Title: Oryza sativa LOC_Os03g63950 Os03g0856500 protein [Q84M68]

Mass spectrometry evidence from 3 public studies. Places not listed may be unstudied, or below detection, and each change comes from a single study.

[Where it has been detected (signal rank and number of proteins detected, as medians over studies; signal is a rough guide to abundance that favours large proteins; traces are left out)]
- leaf — #1100 of 4500 (2 studies, 1000 to 1100)
- shoot (Oryza sativa with Rhizoctonia solani) — #1600 of 4300 (1 study)
- shoot — #1700 of 4300 (1 study)